## Pseudomonas putida PP_4483 – Basic amino acid ABC transporter, ATP-binding protein [Q88EI0]

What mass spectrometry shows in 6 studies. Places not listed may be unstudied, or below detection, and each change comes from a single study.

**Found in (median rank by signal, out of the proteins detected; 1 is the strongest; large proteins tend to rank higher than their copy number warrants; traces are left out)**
• cultured cells; no. 1200 of 1900 (6 studies, 1000 to 1300)

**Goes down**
• cells of engineered Pseudomonas putida KT2440 strains | evolved strain LSM1 vs parental strain JE3692, both in high sugar mixture medium | 4.5× (n=4)
• Pseudomonas putida KT2440 isoprenol-producing CRISPRi strains | CRISPRi of PP_0813, PP_0814 vs control strain | 2.3× (n=3)